# Bacillus subtilis czrA (HTH-type transcriptional repressor CzrA)

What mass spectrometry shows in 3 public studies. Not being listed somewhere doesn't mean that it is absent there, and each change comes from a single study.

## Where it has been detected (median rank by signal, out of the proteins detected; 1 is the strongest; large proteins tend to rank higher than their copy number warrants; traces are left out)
cultured cells: #1100 of 1800 (1 study)
pellicle biofilm: #1700 of 2500 (1 study)

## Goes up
3% ethanol (60 min) vs untreated, in rsbRA/rsbS stop-codon strain — Bacillus subtilis PY79 cells with stop codons in rsbRA and rsbS and deletion of other stressosome components — 1.6-fold (n=3)